## PC 44:3

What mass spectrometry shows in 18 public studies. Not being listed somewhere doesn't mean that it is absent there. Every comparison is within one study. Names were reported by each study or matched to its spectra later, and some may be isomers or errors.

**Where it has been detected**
  sciatic nerve (Mus musculus) [3 studies]
  brain (Mus musculus) [2 studies]
  kidney (Mus musculus) [2 studies]
  blood plasma (Mus musculus) [2 studies]
  skeletal muscle (Danio rerio) [1 study]
  HEK293 cells (Homo sapiens) [1 study]
  Huh7 cells (Homo sapiens) [1 study]
  Huh-7 Lok cells (Homo sapiens) [1 study]
  BT-549 cells (Homo sapiens) [1 study]
  22Rv1 cells (Homo sapiens) [1 study]
  blood plasma (Homo sapiens) [1 study]
  A375 cells (Homo sapiens) [1 study]
  MIA PaCa-2 cells (Homo sapiens) [1 study]
  blood (Homo sapiens) [1 study]
  foreskin fibroblasts (Homo sapiens with human cytomegalovirus) [1 study]
  foreskin fibroblasts (Homo sapiens) [1 study]
  foreskin fibroblasts (Homo sapiens with Human betaherpesvirus 5) [1 study]
  ear skin (Mus musculus) [1 study]
  small intestine (Mus musculus) [1 study]
  retina (Mus musculus) [1 study]
  dorsal root ganglion (Mus musculus) [1 study]
  basal ganglia (Mus musculus) [1 study]
  cerebellum (Mus musculus) [1 study]
  hippocampus (Mus musculus) [1 study]
  hypothalamus (Mus musculus) [1 study]
  medulla (Mus musculus) [1 study]
  midbrain (Mus musculus) [1 study]
  pons (Mus musculus) [1 study]
  thalamus (Mus musculus) [1 study]
  spinal cord (Mus musculus) [1 study]
  blood serum (Mus musculus) [1 study]
  liver (Mus musculus) [1 study]
  distal colon (Rattus norvegicus) [1 study]

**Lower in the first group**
  Cre-positive (Myrf loss) vs Cre-negative, 12 weeks after tamoxifen [spinal cord of Plp1-iCKO-Myrf mice]: 2.2× (n=5)